yqeY – Uncharacterized protein YqeY, Bacillus subtilis

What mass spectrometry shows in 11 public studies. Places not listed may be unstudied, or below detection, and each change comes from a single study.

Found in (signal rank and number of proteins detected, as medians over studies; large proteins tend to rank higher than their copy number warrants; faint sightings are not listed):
* spores and germinating cells  no. 130 of 1500 (1 study)
* cultured cells  no. 260 of 1700 (7 studies, 160 to 610)
* pellicle biofilm  no. 510 of 2500 (1 study)
* spores  no. 510 of 1300 (1 study)

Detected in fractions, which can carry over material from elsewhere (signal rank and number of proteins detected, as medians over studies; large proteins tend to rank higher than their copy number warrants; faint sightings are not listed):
* cultured cells, cytosol  no. 270 of 1100 (1 study)

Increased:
* 15 min at 54 °C vs before heat shock, wild type — Bacillus subtilis cultures grown in LB medium at 37 °C — 1.7× (n=3)
* 30 min at 54 °C vs before heat shock, wild type — Bacillus subtilis cultures grown in LB medium at 37 °C — 2.9× (n=3)
* 60 min at 54 °C vs before heat shock, wild type — Bacillus subtilis cultures grown in LB medium at 37 °C — 3.2× (n=3)
* 30 min at 54 °C vs before heat shock, ymcA deletion — Bacillus subtilis cultures grown in LB medium at 37 °C — 2.5× (n=3)
* 60 min at 54 °C vs before heat shock, ymcA deletion — Bacillus subtilis cultures grown in LB medium at 37 °C — 3.6× (n=3)
* transition phase vs late exponential phase, ymcA deletion — Bacillus subtilis 168 cells grown in LB — 1.8× (n=4)
* ymcA deletion vs wild type, late exponential phase — Bacillus subtilis 168 cells grown in LB — 1.6× (n=4)
* 20 h vs 8 h of biofilm growth — pellicle biofilm of Bacillus subtilis NCIB 3610 — 1.7× (n=3)